# SUI2, Eukaryotic translation initiation factor 2 subunit alpha, Saccharomyces cerevisiae

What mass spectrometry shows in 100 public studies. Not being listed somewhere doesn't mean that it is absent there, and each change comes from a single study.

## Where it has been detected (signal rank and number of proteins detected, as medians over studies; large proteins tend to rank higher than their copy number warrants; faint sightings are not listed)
- cultured cells; #370 of 2900 (90 studies, middle half 300 to 500)
- meiotic cells; #450 of 2600 (1 study)
- colonies; #730 of 2500 (1 study)

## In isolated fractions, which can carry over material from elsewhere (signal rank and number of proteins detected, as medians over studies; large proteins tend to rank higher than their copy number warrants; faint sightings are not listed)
- cultured cells, 78,000 g pellet; #160 of 2800 (1 study)
- cultured cells, crude membranes; #220 of 3500 (1 study)
- cultured cells, cytosol; #200 of 2600 (1 study)
- cultured cells, 24,000 g pellet; #250 of 3400 (1 study)
- cultured cells, 12,000 g pellet; #340 of 3600 (1 study)
- cultured cells, insoluble fraction; #330 of 3000 (2 studies, 290 to 370)
- cultured cells, monosome fraction F1; #200 of 1000 (1 study)
- cultured cells, soluble fraction; #330 of 2700 (3 studies, 260 to 430)
- cultured cells, polysome fraction F2 (disomes); #210 of 920 (1 study)
- cultured cells, polysome fraction F3; #230 of 840 (1 study)
- cultured cells, 1,000 g pellet; #530 of 3900 (1 study)
- cultured cells, polysome fraction F4; #240 of 810 (1 study)
- cultured cells, 6,000 g pellet; #570 of 4000 (1 study)
- cultured cells, 3,000 g pellet; #570 of 3900 (1 study)
- cultured cells, chromatin; #990 of 4300 (2 studies, 860 to 1100)
- cultured cells, nucleus; #980 of 3300 (1 study)

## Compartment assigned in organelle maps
- cytosol; yeast cells

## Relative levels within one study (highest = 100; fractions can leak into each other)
- fractions of cultured cells: whole 100, crude membranes 93, ER membranes, Rtn1 immunoisolation 40, carbonate-washed membranes 7
- fractions of cultured cells: 78,000 g pellet 100, cytosol 87, 24,000 g pellet 47, 12,000 g pellet 32, down to 6,000 g pellet 25

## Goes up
- nitrogen limitation (C/N 50) vs carbon limitation, in Saccharomyces cerevisiae chemostat cultures at dilution rate 0.2 per hour: 1.7× (n=2)

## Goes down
- tunicamycin (4 h) vs untreated, in wild-type Saccharomyces cerevisiae cells grown in SCD medium: 1.6× (n=4)

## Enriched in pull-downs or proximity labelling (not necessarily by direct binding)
- Taf2-Flag pull-down vs untagged strain, in anti-FLAG pull-downs from Saccharomyces cerevisiae cells: 11× (n=3)
- Taf2ΔC1261-Flag pull-down vs untagged strain, in anti-FLAG pull-downs from Saccharomyces cerevisiae cells: 12× (n=3)
- Myc-tagged N-terminal deletion Stm1 pull-down vs control pull-down, in anti-Myc pull-downs from Saccharomyces cerevisiae cells: 2.6× (n=3)

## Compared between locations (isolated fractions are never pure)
- pellet vs supernatant fraction, unstressed, in high-speed sedimentation fractions of cross-linked lysate of Saccharomyces cerevisiae cells expressing Myc-tagged Tpk3: 6.6× lower (n=3)
- Elo3-isolated ER membranes vs whole cell lysate, in Saccharomyces cerevisiae cells expressing Elo3 bait grown in SCD complete medium: 3.5× lower (n=3)

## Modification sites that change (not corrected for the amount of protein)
- S292 phosphorylation (P20459): starvation vs exponential growth, in Saccharomyces cerevisiae BY4741 cells: 2.5× lower (n=2)
- S294 phosphorylation (P20459): starvation vs exponential growth, in Saccharomyces cerevisiae BY4741 cells: 2× lower (n=2)
- S301 phosphorylation (P20459): starvation vs exponential growth, in Saccharomyces cerevisiae BY4741 cells: 2.7× lower (n=2)
- S52 phosphorylation (P20459): rim15 deletion vs wild type, both treated with rapamycin for 1 h, in Saccharomyces cerevisiae cells grown in synthetic dextrose complete medium: 2.6× higher (n=3)
- S52 phosphorylation (P20459): rapamycin for 1 h vs untreated, in npr1 deletion cells, in Saccharomyces cerevisiae cells grown in synthetic dextrose complete medium: 5.8× higher (n=3)
- S52 phosphorylation (P20459): heat shock vs exponential growth, both untreated, in Saccharomyces cerevisiae cells grown in SD medium: 4.4× higher (n=3)
- S52 phosphorylation (P20459): nitrogen starvation vs exponential growth, wild type, in Saccharomyces cerevisiae wild-type cells grown in synthetic dextrose complete medium: 4.8× higher (n=6)